LOC103626513, Translationally-controlled tumor protein in Zea mays

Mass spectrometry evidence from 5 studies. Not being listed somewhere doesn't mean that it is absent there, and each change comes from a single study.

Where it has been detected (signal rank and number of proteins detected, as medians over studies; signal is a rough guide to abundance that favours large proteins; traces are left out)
- root | rank 280 of 1000 (3 studies, 150 to 630)
- leaf | rank 380 of 1500 (1 study)
- leaf (Zea mays with Bipolaris maydis) | rank 370 of 680 (1 study)
- embryo | rank 880 of 1700 (1 study)

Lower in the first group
- mature zygotic embryos of maize Tuxpeño VS-535 vs immature zygotic embryos of maize Tuxpeño VS-535 | mature embryo vs immature embryo | quantified only in Immature embryo (n=3)